# LOC_Os03g27260, 40S ribosomal protein S6, Oryza sativa [Q75LR5]

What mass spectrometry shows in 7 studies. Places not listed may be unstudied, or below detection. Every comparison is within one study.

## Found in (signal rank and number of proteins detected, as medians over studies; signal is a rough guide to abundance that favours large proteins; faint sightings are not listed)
leaf	#280 of 2100 (4 studies, 180 to 400)
leaf (Oryza sativa with Magnaporthe oryzae)	#470 of 2300 (1 study)
leaf (Oryza sativa with Schizotetranychus oryzae)	#240 of 510 (1 study)
anther	#960 of 1600 (1 study)
cultured cells	#1200 of 1900 (1 study)
shoot (Oryza sativa with Rhizoctonia solani)	#2600 of 4300 (1 study)

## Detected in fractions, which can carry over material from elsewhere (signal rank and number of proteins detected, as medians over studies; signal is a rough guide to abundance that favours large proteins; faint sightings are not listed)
shoot, extracellular vesicles	#810 of 3900 (1 study)